## SPAM1 (Hyaluronidase), Sus scrofa [A0A5G2QVS4]

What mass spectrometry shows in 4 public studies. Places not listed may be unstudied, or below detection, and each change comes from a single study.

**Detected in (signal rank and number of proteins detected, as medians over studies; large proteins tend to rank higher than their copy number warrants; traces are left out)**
- sperm	no. 52 of 1700 (1 study)
- sperm	no. 54 of 1500 (2 studies, 23 to 84)
- pancreatic ductal organoids	no. 1600 of 8300 (1 study)